**RHTO_01498 Cystathionine gamma-lyase in Rhodotorula toruloides**

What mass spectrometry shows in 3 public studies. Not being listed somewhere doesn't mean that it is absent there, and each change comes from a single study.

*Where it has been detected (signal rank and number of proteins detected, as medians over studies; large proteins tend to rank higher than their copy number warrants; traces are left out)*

cultured cells  no. 1000 of 2400 (2 studies, 1000 to 1100)

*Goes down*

120 h stationary phase vs 48 h exponential phase — Rhodotorula toruloides cells grown on xylose in batch bioreactors — 5.6x (n=3)
168 h late stationary phase vs 48 h exponential phase — Rhodotorula toruloides cells grown on xylose in batch bioreactors — quantified only in Reference 48 h (n=3)